**Schizosaccharomyces pombe rpl6 – Large ribosomal subunit protein eL6 [P79071]**

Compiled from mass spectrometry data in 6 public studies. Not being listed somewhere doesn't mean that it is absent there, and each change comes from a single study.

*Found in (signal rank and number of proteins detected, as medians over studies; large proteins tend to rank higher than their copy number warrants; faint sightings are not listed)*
cultured cells; rank 110 of 1800 (4 studies, 62 to 170)

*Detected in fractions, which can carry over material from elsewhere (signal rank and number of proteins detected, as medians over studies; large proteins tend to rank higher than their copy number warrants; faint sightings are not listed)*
cultured cells, culture medium; rank 100 of 2800 (1 study)

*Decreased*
Schizosaccharomyces pombe whole-cell lysates; phosphate-free medium for 4 h vs before starvation: 1.4×
Schizosaccharomyces pombe whole-cell lysates; phosphate-free medium for 8 h vs before starvation: 2.4×
Schizosaccharomyces pombe whole-cell lysates; phosphate-free medium for 12 h vs before starvation: 3.3×
Schizosaccharomyces pombe whole-cell lysates; phosphate-free medium for 24 h vs before starvation: 4.7×